DED1 (ATP-dependent RNA helicase DED1) in Saccharomyces cerevisiae

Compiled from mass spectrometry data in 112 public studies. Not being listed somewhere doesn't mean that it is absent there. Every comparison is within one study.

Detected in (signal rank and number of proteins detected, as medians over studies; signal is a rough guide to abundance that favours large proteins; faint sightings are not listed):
• cultured cells [rank 210 of 2800 (92 studies, middle half 160 to 310)]
• meiotic cells [rank 260 of 2600 (1 study)]
• colonies [rank 320 of 2500 (1 study)]
• yeast bread (Triticum aestivum with Saccharomyces cerevisiae) [rank 920 of 1400 (1 study)]

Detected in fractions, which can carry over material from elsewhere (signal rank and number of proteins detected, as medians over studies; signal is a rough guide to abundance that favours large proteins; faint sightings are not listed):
• cultured cells, pellet fraction (high molecular weight complexes) [rank 20 of 830 (1 study)]
• cultured cells, ribosomes [rank 32 of 1900 (1 study)]
• cultured cells, crude membranes [rank 110 of 3500 (1 study)]
• cultured cells, chromatin [rank 130 of 4300 (2 studies, 120 to 140)]
• cultured cells, insoluble fraction [rank 110 of 3000 (2 studies, 110 to 120)]
• cultured cells, 12,000 g pellet [rank 140 of 3600 (1 study)]
• cultured cells, 6,000 g pellet [rank 160 of 4000 (1 study)]
• cultured cells, 78,000 g pellet [rank 140 of 2800 (1 study)]
• cultured cells, nucleus [rank 150 of 3400 (2 studies, 130 to 180)]
• cultured cells, 24,000 g pellet [rank 160 of 3400 (1 study)]
• cultured cells, polysome fraction F2 (disomes) [rank 92 of 920 (1 study)]
• cultured cells, 1,000 g pellet [rank 190 of 3900 (1 study)]
• cultured cells, soluble fraction [rank 170 of 2700 (3 studies, 140 to 190)]
• cultured cells, 3,000 g pellet [rank 220 of 3900 (1 study)]
• cultured cells, monosome fraction F1 [rank 110 of 1000 (1 study)]
• cultured cells, polysome fraction F4 [rank 100 of 810 (1 study)]
• cultured cells, polysome fraction F3 [rank 110 of 840 (1 study)]
• cultured cells, heavy polysome fraction F5 [rank 100 of 680 (1 study)]
• cultured cells, vacuolar membrane [rank 250 of 2600 (1 study)]
• cultured cells, mitochondria [rank 320 of 3500 (2 studies, 150 to 500)]
• cultured cells, cytosol [rank 280 of 2600 (1 study)]
• cultured cells, size-exclusion fraction 5 (high molecular weight) [rank 150 of 610 (1 study)]
• cultured cells, size-exclusion fraction 6 (high molecular weight) [rank 150 of 580 (1 study)]
• cultured cells, vacuoles [rank 330 of 1600 (4 studies, 150 to 570)]
• cultured cells, carbonate-washed membranes [rank 590 of 2900 (1 study)]

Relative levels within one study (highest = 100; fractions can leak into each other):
• fractions of cultured cells: crude membranes 100, whole 98, carbonate-washed membranes 35, ER membranes, Rtn1 immunoisolation 13
• fractions of cultured cells: 100 kDa filter retentate 100, 30 kDa filter retentate 35, 50 kDa filter retentate 34
• fractions of cultured cells: 78,000 g pellet 100, 1,000 g pellet 70, 24,000 g pellet 68, 6,000 g pellet 68, down to cytosol 34

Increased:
• 24 h vs start of fermentation — Saccharomyces cerevisiae yeast cells in beer fermentation — 1.9× (n=2)
• 12 °C vs 30 °C — Saccharomyces cerevisiae bioethanol strain Ethanol Red grown in anaerobic glucose-limited chemostats — 2.6× (n=3)
• 42 °C for 30 min vs 25 °C, Hsf1-depleted Msn2/4-deleted cells — Saccharomyces cerevisiae anchor-away strain cells — 1.6× (n=3)
• 0.45 mM H2O2 (15 min) vs untreated, monosome fraction — sucrose gradient fractions of formaldehyde-crosslinked cytoplasmic extracts from Saccharomyces cerevisiae BY4741 cells — 2× (n=4)
• 10 mM 3-AT (15 min) vs untreated, monosome fraction — sucrose gradient fractions of formaldehyde-crosslinked cytoplasmic extracts from Saccharomyces cerevisiae BY4741 cells — 1.9× (n=4)
• 30 min recovery vs YPE growth, wild type — Saccharomyces cerevisiae cells — 1.5× (n=3)
• 2 h recovery vs YPE growth, wild type — Saccharomyces cerevisiae cells — 2.1× (n=3)

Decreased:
• tunicamycin (4 h) vs untreated — wild-type Saccharomyces cerevisiae cells grown in SCD medium — 1.7× (n=4)
• 46 °C for 10 min vs 25 °C — soluble fraction of Saccharomyces cerevisiae cultures — 4.7× (n=3)
• 46 °C for 30 min vs 25 °C — soluble fraction of Saccharomyces cerevisiae cultures — 35× (n=3)
• Hsf1 depletion with Msn2/Msn4 deletion vs wild type, at 42 °C for 60 min — Saccharomyces cerevisiae cells — 5.4× (n=3)
• ethanol vs glucose as carbon source, wild type — Saccharomyces cerevisiae cells — 2.2× (n=4)

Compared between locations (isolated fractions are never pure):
• pellet vs supernatant fraction, unstressed — high-speed sedimentation fractions of cross-linked lysate of Saccharomyces cerevisiae cells expressing Myc-tagged Tpk3 — 5.4× higher (n=3)
• Elo3-isolated ER membranes vs whole cell lysate — Saccharomyces cerevisiae cells expressing Elo3 bait grown in SCD complete medium — 2.5× lower (n=3)
• Rtn1-isolated ER membranes vs whole cell lysate — Saccharomyces cerevisiae cells expressing Rtn1 bait grown in SCD complete medium — 2.5× lower (n=3)

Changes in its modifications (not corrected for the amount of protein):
• S190 phosphorylation (P06634): nocodazole mitotic arrest (90 min) vs early S-phase (30 min) after release from G1 — W303 Saccharomyces cerevisiae cells synchronized in G1 with alpha factor and released — 1.3× lower (n=3)
• S218 phosphorylation (P06634): heat shock vs exponential growth, both untreated — Saccharomyces cerevisiae cells grown in SD medium — quantified only in heat shock untreated (n=3)
• S369 phosphorylation (P06634): starvation vs exponential growth — Saccharomyces cerevisiae BY4741 cells — 3.6× higher (n=2)
• S535 phosphorylation (P06634): rapamycin for 1 h vs untreated, in npr1 deletion cells — Saccharomyces cerevisiae cells grown in synthetic dextrose complete medium — 6.9× higher (n=3)
• S535 phosphorylation (P06634): PKA inhibitor vs untreated, in exponential growth — Saccharomyces cerevisiae cells grown in SD medium — 2.5× higher (n=3)
• S535 phosphorylation (P06634): heat shock vs exponential growth, both untreated — Saccharomyces cerevisiae cells grown in SD medium — 4.2× higher (n=3)
• S535 phosphorylation (P06634): nitrogen starvation vs exponential growth, wild type — Saccharomyces cerevisiae wild-type cells grown in synthetic dextrose complete medium — 5.4× higher (n=6)
• S539 phosphorylation (P06634): rim15 deletion vs wild type, both treated with rapamycin for 1 h — Saccharomyces cerevisiae cells grown in synthetic dextrose complete medium — 2.5× higher (n=3)
• S539 phosphorylation (P06634): rapamycin for 1 h vs untreated, in npr1 deletion cells — Saccharomyces cerevisiae cells grown in synthetic dextrose complete medium — 5.5× higher (n=3)
• S539 phosphorylation (P06634): PKA inhibitor vs untreated, in exponential growth — Saccharomyces cerevisiae cells grown in SD medium — 3.1× higher (n=3)
• S539 phosphorylation (P06634): 8 days of starvation vs exponential growth, both untreated — Saccharomyces cerevisiae cells grown in SD medium — 2.2× higher (n=3)
• S539 phosphorylation (P06634): heat shock vs exponential growth, both untreated — Saccharomyces cerevisiae cells grown in SD medium — 9.7× higher (n=3)
• S539 phosphorylation (P06634): nitrogen starvation vs exponential growth, wild type — Saccharomyces cerevisiae wild-type cells grown in synthetic dextrose complete medium — 7.6× higher (n=6)
• S539 phosphorylation (P06634): starvation vs exponential growth — Saccharomyces cerevisiae BY4741 cells — 1.7× higher (n=2)
• S541 phosphorylation (P06634): nitrogen starvation vs exponential growth, wild type — Saccharomyces cerevisiae wild-type cells grown in synthetic dextrose complete medium — 7.9× higher (n=6)
• S543 phosphorylation (P06634): rim15 deletion vs wild type, both treated with rapamycin for 1 h — Saccharomyces cerevisiae cells grown in synthetic dextrose complete medium — 2.7× higher (n=3)
• S543 phosphorylation (P06634): rapamycin for 1 h vs untreated, in npr1 deletion cells — Saccharomyces cerevisiae cells grown in synthetic dextrose complete medium — 5.3× higher (n=3)
• S543 phosphorylation (P06634): nitrogen starvation vs exponential growth, wild type — Saccharomyces cerevisiae wild-type cells grown in synthetic dextrose complete medium — 8.6× higher (n=6)
• S543 phosphorylation (P06634): starvation vs exponential growth — Saccharomyces cerevisiae BY4741 cells — 1.9× higher (n=2)
• S55 phosphorylation (P06634): 8 days of starvation vs exponential growth, both untreated — Saccharomyces cerevisiae cells grown in SD medium — quantified only in day 8 untreated (n=3)
• S569 phosphorylation (P06634): rapamycin for 1 h vs untreated, in npr1 deletion cells — Saccharomyces cerevisiae cells grown in synthetic dextrose complete medium — 1.6× higher (n=3)
• S569 phosphorylation (P06634): nitrogen starvation vs exponential growth, wild type — Saccharomyces cerevisiae wild-type cells grown in synthetic dextrose complete medium — 2.6× higher (n=6)
• S572 phosphorylation (P06634): Ppz1 overexpression vs wild type, 240 min in galactose — Saccharomyces cerevisiae BY4741 and GAL1-PPZ1 strain cells grown on raffinose and shifted to galactose — 5× higher (n=4)
• S572 phosphorylation (P06634): rim15 deletion vs wild type, both treated with rapamycin for 1 h — Saccharomyces cerevisiae cells grown in synthetic dextrose complete medium — 2.9× higher (n=3)
• S572 phosphorylation (P06634): rapamycin for 1 h vs untreated, in npr1 deletion cells — Saccharomyces cerevisiae cells grown in synthetic dextrose complete medium — 2.3× higher (n=3)
• S572 phosphorylation (P06634): 8 days of starvation vs exponential growth, both untreated — Saccharomyces cerevisiae cells grown in SD medium — 10× higher (n=3)
• S572 phosphorylation (P06634): heat shock vs exponential growth, both untreated — Saccharomyces cerevisiae cells grown in SD medium — 29× higher (n=3)
• S572 phosphorylation (P06634): nitrogen starvation vs exponential growth, wild type — Saccharomyces cerevisiae wild-type cells grown in synthetic dextrose complete medium — 5.2× higher (n=6)
• S576 phosphorylation (P06634): Ppz1 overexpression vs wild type, 240 min in galactose — Saccharomyces cerevisiae BY4741 and GAL1-PPZ1 strain cells grown on raffinose and shifted to galactose — 5.3× higher (n=4)
• S576 phosphorylation (P06634): rim15 deletion vs wild type, both treated with rapamycin for 1 h — Saccharomyces cerevisiae cells grown in synthetic dextrose complete medium — 2.4× higher (n=3)
• S576 phosphorylation (P06634): rapamycin for 1 h vs untreated, in npr1 deletion cells — Saccharomyces cerevisiae cells grown in synthetic dextrose complete medium — 3× higher (n=3)
• S576 phosphorylation (P06634): 8 days of starvation vs exponential growth, both untreated — Saccharomyces cerevisiae cells grown in SD medium — 10× higher (n=3)
• S576 phosphorylation (P06634): nitrogen starvation vs exponential growth, wild type — Saccharomyces cerevisiae wild-type cells grown in synthetic dextrose complete medium — 3.1× higher (n=6)
• S576 phosphorylation (P06634): starvation vs exponential growth — Saccharomyces cerevisiae BY4741 cells — 1.8× higher (n=2)
• S58 phosphorylation (P06634): rapamycin for 1 h vs untreated, in npr1 deletion cells — Saccharomyces cerevisiae cells grown in synthetic dextrose complete medium — 1.6× lower (n=3)
• S58 phosphorylation (P06634): nitrogen starvation vs exponential growth, wild type — Saccharomyces cerevisiae wild-type cells grown in synthetic dextrose complete medium — 1.5× lower (n=6)
• T166 phosphorylation (P06634): 8 days of starvation vs exponential growth, both untreated — Saccharomyces cerevisiae cells grown in SD medium — quantified only in day 8 untreated (n=3)
• T330 phosphorylation (P06634): heat shock vs exponential growth, both untreated — Saccharomyces cerevisiae cells grown in SD medium — quantified only in heat shock untreated (n=3)
• T370 phosphorylation (P06634): nitrogen starvation vs exponential growth, wild type — Saccharomyces cerevisiae wild-type cells grown in synthetic dextrose complete medium — 1.6× higher (n=6)